# CNAG_05521 – Aldose reductase, Cryptococcus neoformans

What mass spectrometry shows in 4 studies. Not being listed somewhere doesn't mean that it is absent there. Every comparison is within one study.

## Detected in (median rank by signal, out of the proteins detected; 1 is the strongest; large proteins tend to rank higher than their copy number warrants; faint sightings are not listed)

- cultured cells: rank 350 of 2700 (3 studies, 230 to 370)

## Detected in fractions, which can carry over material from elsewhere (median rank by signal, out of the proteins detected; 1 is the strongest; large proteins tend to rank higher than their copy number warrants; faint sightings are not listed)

- cultured cells, cytoplasm: rank 91 of 820 (1 study)

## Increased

- Cryptococcus neoformans KN99 cells | DMEM at 37°C and 5% CO2 vs YPD at 30°C, wild type | 1.6x (n=4)